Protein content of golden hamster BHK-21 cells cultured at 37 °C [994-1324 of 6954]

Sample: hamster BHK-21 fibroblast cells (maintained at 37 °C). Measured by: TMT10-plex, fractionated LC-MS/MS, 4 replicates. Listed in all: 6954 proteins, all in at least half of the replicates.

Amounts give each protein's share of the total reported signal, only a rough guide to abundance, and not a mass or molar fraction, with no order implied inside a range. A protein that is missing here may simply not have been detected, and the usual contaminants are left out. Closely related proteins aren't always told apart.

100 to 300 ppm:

| symbol | description |
| --- | --- |
| Acad11 | Acyl-CoA dehydrogenase family member 11 |
| Acadsb | Short/branched chain specific acyl-CoA dehydrogenase mitochondrial |
| Actl6a | Actin-like protein 6A |
| Adgre5 | CD97 antigen isoform X3 |
| Adprh | ADP-ribosylarginine hydrolase |
| Adss | Adenylosuccinate synthetase isozyme 2 |
| Agk | Acylglycerol kinase mitochondrial |
| Ahctf1 | Protein ELYS isoform X2 |
| Alg5 | dolichyl-phosphate beta-glucosyltransferase |
| Anapc1 | Anaphase-promoting complex subunit 1 |
| Ankfy1 | Rabankyrin-5 |
| Anln | Anillin isoform X2 |
| Apex1 | DNA repair nuclease/redox regulator APEX1 |
| Api5 | Apoptosis inhibitor 5 isoform X3 |
| Aplp2 | Amyloid-like protein 2 isoform X2 |
| Aqr | RNA helicase aquarius |
| Arhgdib | Rho GDP-dissociation inhibitor 2 |
| Arhgef2 | Rho guanine nucleotide exchange factor 2 |
| Arid1a | AT-rich interactive domain-containing protein 1A |
| Atg3 | Ubiquitin-like-conjugating enzyme ATG3 |
| Atp2b4 | Calcium-transporting ATPase |
| Atp5d | ATP synthase F1 subunit delta |
| Atp6v1d | V-type proton ATPase subunit D |
| Bag2 | BAG family molecular chaperone regulator 2 |
| Bag3 | BAG family molecular chaperone regulator 3 |
| Bcap29 | B-cell receptor-associated protein |
| Bcat2 | Branched-chain-amino-acid aminotransferase |
| Bicd2 | Protein bicaudal D homolog 2 isoform X2 |
| Blvrb | Flavin reductase (NADPH) |
| Bphl | Valacyclovir hydrolase |
| Bptf | Nucleosome-remodeling factor subunit BPTF isoform X1 |
| Brd4 | Bromodomain-containing protein 4 isoform X2 |
| Brix1 | Ribosome biogenesis protein BRX1 homolog |
| Bub3 | Mitotic checkpoint protein BUB3 |
| Cab39 | Calcium-binding protein 39 |
| Cap2 | Adenylyl cyclase-associated protein |
| Capg | Macrophage-capping protein isoform X2 |
| Capn1 | Calpain-1 catalytic subunit |
| Cbx1 | Chromobox protein homolog 1 |
| Cbx5 | Chromobox protein homolog 5 isoform X3 |
| Ccdc6 | Coiled-coil domain-containing protein 6 |
| Ccdc80 | Coiled-coil domain-containing protein 80 |
| Ccdc93 | Coiled-coil domain-containing protein 93 |
| Cd44 | CD44 antigen |
| Cd63 | Tetraspanin |
| Cdc16 | Cell division cycle protein 16 homolog isoform X1 |
| Cdc23 | Cell division cycle protein 23 homolog |
| Chordc1 | Cysteine and histidine-rich domain-containing protein 1 |
| Cisd2 | CDGSH iron-sulfur domain-containing protein 2 |
| Clcc1 | Chloride channel CLIC-like protein 1 |
| Clip1 | CAP-Gly domain-containing linker protein 1 |
| Cnpy3 | Protein canopy homolog 3 |
| Col5a2 | Collagen alpha-2(V) chain |
| Colgalt1 | procollagen galactosyltransferase |
| Copg2 | Coatomer subunit gamma |
| Cops2 | COP9 signalosome complex subunit 2 |
| Cops3 | COP9 signalosome complex subunit 3 |
| Coq9 | Ubiquinone biosynthesis protein |
| Coro1b | Coronin |
| COX2 | Cytochrome c oxidase subunit 2 |
| Cpne1 | Copine-1 isoform X3 |
| Cpne2 | Copine-2 |
| Cr1l | Complement component receptor 1-like protein |
| Csnk2a2 | Casein kinase II subunit alpha |
| Cstf3 | Cleavage stimulation factor subunit 3 isoform X1 |
| Ctsv | Cathepsin L |
| Dbi | Acyl-CoA-binding protein |
| Dbt | Dihydrolipoamide acetyltransferase component of pyruvate dehydrogenase complex |
| Dcaf1 | DDB1- and CUL4-associated factor 1 |
| Dctn2 | Dynactin subunit 2 |
| Ddr2 | receptor protein-tyrosine kinase |
| Ddx54 | RNA helicase |
| Ddx6 | RNA helicase |
| Dhx29 | ATP-dependent RNA helicase DHX29 |
| Dhx37 | Activating signal cointegrator 1 complex subunit 3 |
| Diaph2 | Protein diaphanous homolog 2 isoform X4 |
| Dis3 | Exosome complex exonuclease RRP44 isoform X1 |
| Dnaja1 | DnaJ homolog subfamily A member 1 |
| Dnajc3 | DnaJ homolog subfamily C member 3 |
| Dnpep | Aspartyl aminopeptidase |
| Dstn | Destrin |
| Dtymk | dTMP kinase |
| Dync1li2 | Dynein light intermediate chain |
| Eif3f | Eukaryotic translation initiation factor 3 subunit F |
| Eif3j | Eukaryotic translation initiation factor 3 subunit J |
| Eif3m | Eukaryotic translation initiation factor 3 subunit M |
| Eif4g3 | Eukaryotic translation initiation factor 4 gamma 3 |
| Eif5a | Eukaryotic translation initiation factor 5A |
| Elac2 | Zinc phosphodiesterase ELAC protein 2 |
| Elavl1 | ELAV-like protein |
| Elp3 | Elongator complex protein 3 |
| Ephx1 | Epoxide hydrolase |
| Erlec1 | Endoplasmic reticulum lectin |
| Erlin2 | Erlin |
| Ero1a | ERO1-like protein alpha |
| Esf1 | ESF1 homolog |
| Faf2 | FAS-associated factor 2 isoform X1 |
| Fastkd2 | FAST kinase domain-containing protein 2 mitochondrial |
| Fbn1 | Fibrillin-1 isoform X1 |
| Fermt2 | Fermitin family homolog 2 isoform X6 |
| Filip1l | filamin A-interacting protein 1-like isoform X2 |
| Fkbp2 | peptidylprolyl isomerase |
| Fkbp3 | peptidylprolyl isomerase |
| Fndc3b | Fibronectin type III domain-containing protein 3B isoform X1 |
| Fyco1 | FYVE and coiled-coil domain-containing protein 1 |
| Gar1 | H/ACA ribonucleoprotein complex subunit |
| Glrx3 | Glutaredoxin-3 |
| Gnai2 | Guanine nucleotide-binding protein G(i) subunit alpha-2 |
| Gnas | Guanine nucleotide-binding protein G(s) subunit alpha |
| Gnl2 | Nucleolar GTP-binding protein 2 |
| Gns | N-acetylglucosamine-6-sulfatase |
| Golga3 | Golgin subfamily A member 3 |
| Gpnmb | Transmembrane glycoprotein NMB |
| Grb2 | Growth factor receptor-bound protein 2 |
| Gstm3 | Glutathione S-transferase |
| Gulp1 | PTB domain-containing engulfment adapter protein 1 |
| Gyg1 | glycogenin glucosyltransferase |
| H6pd | GDH/6PGL endoplasmic bifunctional protein |
| Hadh | 3-hydroxyacyl-CoA dehydrogenase |
| Hectd1 | E3 ubiquitin-protein ligase |
| Hexb | Beta-hexosaminidase |
| Hmgn5 | High mobility group nucleosome-binding domain-containing protein 5 |
| Hmox2 | heme oxygenase (biliverdin-producing) |
| Hnrnpdl | Heterogeneous nuclear ribonucleoprotein D-like isoform X2 |
| Idi1 | Isopentenyl-diphosphate Delta-isomerase 1 |
| Ik | Protein Red isoform X1 |
| Ints1 | Integrator complex subunit 1 isoform X2 |
| Iqgap3 | Ras GTPase-activating-like protein IQGAP3 isoform X2 |
| Itpr1 | Inositol 1 4 5-trisphosphate receptor |
| Jak1 | Tyrosine-protein kinase |
| Kdm1a | Lysine-specific histone demethylase |
| Kidins220 | Kinase D-interacting substrate of 220 kDa |
| Kif23 | Kinesin-like protein |
| Klc2 | Kinesin light chain |
| Lars2 | leucine--tRNA ligase |
| Lgals3 | Galectin |
| Lims1 | LIM and senescent cell antigen-like-containing domain protein |
| Lnpk | Endoplasmic reticulum junction formation protein lunapark |
| LOC101822731 | Cytochrome b-c1 complex subunit 8 |
| LOC101823888 | Peptidyl-cysteine S-nitrosylase GAPDH |
| LOC101825739 | Cytochrome b-c1 complex subunit 7 |
| LOC101827473 | Histone H1.0 |
| LOC101829742 | Cullin-4B |
| LOC101829818 | Nascent polypeptide-associated complex subunit alpha |
| LOC101830930 | Complement C4 isoform X2 |
| LOC101835797 | Aflatoxin B1 aldehyde reductase member 2 |
| LOC101839987 | small monomeric GTPase |
| LOC101841093 | Carboxylic ester hydrolase |
| LOC101841110 | Voltage-dependent anion-selective channel protein 1 |
| LOC101842455 | Exocyst complex component 1 isoform X4 |
| LOC101842770 | Tyrosine-protein kinase BAZ1B |
| LOC101843100 | Glutathione S-transferase omega |
| LOC101844437 | Serine/threonine-protein phosphatase |
| LOC101844656 | AFG3-like protein 1 |
| LOC101844728 | Golgin subfamily A member 5 |
| Man2a1 | Alpha-mannosidase |
| Manf | Mesencephalic astrocyte-derived neurotrophic factor |
| Maoa | Amine oxidase |
| Mapre1 | Microtubule-associated protein RP/EB family member 1 |
| Marc2 | Mitochondrial amidoxime reducing component 2 |
| Me1 | Malic enzyme |
| Metap2 | Methionine aminopeptidase 2 |
| Mia2 | Melanoma inhibitory activity protein 2 |
| Minpp1 | Multiple inositol polyphosphate phosphatase 1 |
| Mogs | Mannosyl-oligosaccharide glucosidase |
| Mon2 | Protein MON2 homolog |
| Mphosph10 | U3 small nucleolar ribonucleoprotein protein MPP10 |
| Mrpl37 | Large ribosomal subunit protein mL37 |
| Mrps27 | 28S ribosomal protein S27 mitochondrial |
| Mtpap | Poly(A) RNA polymerase mitochondrial |
| Mydgf | Myeloid-derived growth factor |
| Myl6 | Myosin light polypeptide 6 |
| Myo6 | Unconventional myosin-VI |
| Nampt | Nicotinamide phosphoribosyltransferase |
| Nap1l4 | Nucleosome assembly protein 1-like 4 isoform X1 |
| Napa | Alpha-soluble NSF attachment protein |
| Ncapg | Condensin complex subunit 3 |
| Ncaph | Condensin complex subunit 2 |
| Ndufb10 | NADH dehydrogenase [ubiquinone] 1 beta subcomplex subunit 10 |
| Nifk | MKI67 FHA domain-interacting nucleolar phosphoprotein |
| Nip7 | 60S ribosome subunit biogenesis protein NIP7 homolog |
| Nmt1 | Glycylpeptide N-tetradecanoyltransferase |
| Noc3l | Nucleolar complex protein 3 homolog |
| Nol8 | Nucleolar protein 8 |
| Nop14 | Nucleolar protein 14 |
| Nptn | Neuroplastin isoform X1 |
| Nsdhl | Sterol-4-alpha-carboxylate 3-dehydrogenase decarboxylating |
| Nt5dc2 | 5'-nucleotidase domain-containing protein 2 |
| Nup188 | Nucleoporin NUP188 |
| Nup50 | Nuclear pore complex protein Nup50 |
| Nup85 | Nuclear pore complex protein Nup85 |
| Nup88 | Nuclear pore complex protein Nup88 |
| Oat | Ornithine aminotransferase |
| Os9 | Endoplasmic reticulum lectin |
| Otub1 | Ubiquitin thioesterase |
| P3h1 | procollagen-proline 3-dioxygenase |
| Pabpn1 | Polyadenylate-binding protein 2 |
| Pak1 | non-specific serine/threonine protein kinase |
| Pak2 | non-specific serine/threonine protein kinase |
| Papss1 | Bifunctional 3'-phosphoadenosine 5'-phosphosulfate synthase 1 isoform X2 |
| Parn | Poly(A)-specific ribonuclease PARN |
| Pbxip1 | Pre-B-cell leukemia transcription factor-interacting protein 1 isoform X5 |
| Pcbp1 | Poly(RC)-binding protein 1 |
| Pcm1 | Pericentriolar material 1 protein isoform X7 |
| Pcyt1a | choline-phosphate cytidylyltransferase |
| Pdlim7 | PDZ and LIM domain protein 7 |
| Pes1 | Pescadillo homolog |
| Plaa | Phospholipase A-2-activating protein |
| Plin2 | Perilipin |
| Plrg1 | Pleiotropic regulator 1 |
| Pmpcb | Mitochondrial-processing peptidase subunit beta |
| Pofut2 | GDP-fucose protein O-fucosyltransferase 2 |
| Poldip2 | Polymerase delta-interacting protein 2 |
| Ppa2 | inorganic diphosphatase |
| Ppia | Peptidyl-prolyl cis-trans isomerase A |
| Ppm1g | Protein phosphatase 1G |
| Ppp1r10 | Serine/threonine-protein phosphatase 1 regulatory subunit 10 |
| Ppp1r7 | Protein phosphatase 1 regulatory subunit 7 isoform X1 |
| Ppp2r1b | Serine/threonine-protein phosphatase 2A 65 kDa regulatory subunit A beta isoform isoform X1 |
| Ppwd1 | Peptidylprolyl isomerase domain and WD repeat-containing protein 1 |
| Prkca | Protein kinase C |
| Prmt5 | Protein arginine N-methyltransferase 5 |
| Prpf4b | Serine/threonine-protein kinase PRP4 homolog |
| Prrc1 | Protein PRRC1 |
| Psma2 | Proteasome subunit alpha type |
| Psmd5 | 26S proteasome non-ATPase regulatory subunit 5 |
| Psmd8 | 26S proteasome non-ATPase regulatory subunit 8 |
| Psme3 | Proteasome activator complex subunit 3 |
| Pspc1 | Paraspeckle component 1 |
| Ptpa | Serine/threonine-protein phosphatase 2A activator |
| Pura | Transcriptional activator protein Pur-alpha |
| Pwp1 | Periodic tryptophan protein 1 homolog |
| Pwp2 | Periodic tryptophan protein 2 homolog |
| Pygl | Alpha-1 4 glucan phosphorylase |
| Rab14 | Ras-related protein Rab-14 |
| Rab21 | Ras-related protein Rab-21 |
| Rabggta | Geranylgeranyl transferase type-2 subunit alpha |
| Rae1 | Rae1 protein homolog |
| Ranbp1 | Ran-specific GTPase-activating protein |
| Rbm26 | RNA-binding protein 26 isoform X2 |
| Rcn3 | Reticulocalbin-3 |
| Rfc4 | Replication factor C subunit 4 |
| Rock1 | Rho-associated protein kinase |
| Rpl13a | Large ribosomal subunit protein uL13 |
| Rps6ka3 | Ribosomal protein S6 kinase |
| Rragc | Ras-related GTP-binding protein |
| Rufy1 | RUN and FYVE domain-containing protein 1 isoform X1 |
| S100a10 | Protein S100-A10 |
| Sap18 | 18 kDa Sin3-associated polypeptide |
| Sart3 | Squamous cell carcinoma antigen recognized by T-cells 3 isoform X2 |
| Scamp1 | Secretory carrier-associated membrane protein |
| Scarb1 | Scavenger receptor class B member 1 |
| Scp2 | acetyl-CoA C-acyltransferase |
| Scpep1 | Carboxypeptidase |
| Sdcbp | Syntenin-1 isoform X2 |
| Sec24c | Protein transport protein Sec24C |
| Sema7a | Semaphorin-7A isoform X1 |
| Serpinb8 | Serpin B8 |
| Setd3 | protein-histidine N-methyltransferase |
| Sf3a2 | Splicing factor 3A subunit 2 |
| Sfxn1 | Sidoreflexin |
| Shmt1 | Serine hydroxymethyltransferase |
| Sin3a | Paired amphipathic helix protein Sin3a |
| Skp1 | S-phase kinase-associated protein 1 |
| Slc12a7 | Solute carrier family 12 member 7 isoform X3 |
| Slc1a5 | Amino acid transporter |
| Slc25a12 | Calcium-binding mitochondrial carrier protein Aralar1 |
| Slc39a7 | Zinc transporter SLC39A7 |
| Slc44a2 | Choline transporter-like protein |
| Snrpa | U1 small nuclear ribonucleoprotein A |
| Snu13 | NHP2-like protein 1 |
| Sord | Sorbitol dehydrogenase |
| Sri | Sorcin isoform X2 |
| Srprb | Signal recognition particle receptor subunit beta |
| Srsf2 | Serine/arginine-rich splicing factor 2 |
| Srsf5 | Serine/arginine-rich splicing factor 5 isoform X2 |
| Ssr3 | Translocon-associated protein subunit gamma |
| Stag2 | Cohesin subunit SA |
| STAT1 | Signal transducer and activator of transcription |
| Stub1 | E3 ubiquitin-protein ligase CHIP |
| Syne3 | Nesprin-3 isoform X1 |
| Tbcb | Tubulin-folding cofactor B |
| Tbcd | Tubulin-specific chaperone D |
| Tes | Testin |
| Tex10 | Testis-expressed protein 10 |
| Thumpd1 | THUMP domain-containing protein 1 |
| Tm9sf3 | Transmembrane 9 superfamily member |
| Tmem2 | Transmembrane protein 2 |
| Tmtc3 | dolichyl-phosphate-mannose--protein mannosyltransferase |
| Tnpo1 | Transportin-1 |
| Tomm40 | Mitochondrial import receptor subunit TOM40 homolog |
| Tpd52 | Tumor protein D52 isoform X5 |
| Tra2b | Transformer-2 protein homolog beta |
| Trmt10c | tRNA methyltransferase 10 homolog C |
| Trrap | Transformation/transcription domain-associated protein isoform X6 |
| Tsg101 | Tumor susceptibility gene 101 protein isoform X1 |
| Tsn | Translin |
| Ttc37 | Tetratricopeptide repeat protein 37 isoform X1 |
| Tubb | Tubulin beta chain |
| Tubb6 | Tubulin beta chain |
| Txlna | Alpha-taxilin |
| U2surp | U2 snRNP-associated SURP motif-containing protein |
| Uap1 | UDP-N-acetylhexosamine pyrophosphorylase isoform X2 |
| Uba3 | NEDD8-activating enzyme E1 catalytic subunit |
| Ubap2l | Ubiquitin-associated protein 2-like |
| Ube2l3 | E2 ubiquitin-conjugating enzyme |
| Ube2m | NEDD8-conjugating enzyme Ubc12 |
| Ube3a | Ubiquitin-protein ligase E3A |
| Ubr2 | E3 ubiquitin-protein ligase |
| Ufl1 | E3 UFM1-protein ligase 1 |
| Ufsp2 | Ufm1-specific protease 2 |
| Umps | Uridine 5'-monophosphate synthase |
| Usp10 | Ubiquitin carboxyl-terminal hydrolase |
| Utp14a | U3 small nucleolar RNA-associated protein 14 homolog A |
| Vps26a | Vacuolar protein sorting-associated protein 26A |
| Wdr12 | Ribosome biogenesis protein WDR12 |
| Wdr3 | WD repeat-containing protein 3 |
| Wdr43 | WD repeat-containing protein 43 |
| Wfs1 | Wolframin |
| Xirp2 | Xin actin-binding repeat-containing protein 2 isoform X2 |
| Xpo5 | Exportin-5 isoform X1 |
| Xrcc6 | X-ray repair cross-complementing protein 6 |
| Xrn1 | 5'-3' exoribonuclease 1 |
| Xrn2 | 5'-3' exoribonuclease |
| Ylpm1 | YLP motif-containing protein 1 |
| Ywhab | 14-3-3 protein beta/alpha |
| Zadh2 | Prostaglandin reductase 3 |
| Zc3h11a | Zinc finger CCCH domain-containing protein 11A isoform X2 |
| Zc3h15 | Zinc finger CCCH domain-containing protein 15 |
| Znf207 | BUB3-interacting and GLEBS motif-containing protein ZNF207 isoform X2 |
| Zw10 | Centromere/kinetochore protein zw10 homolog |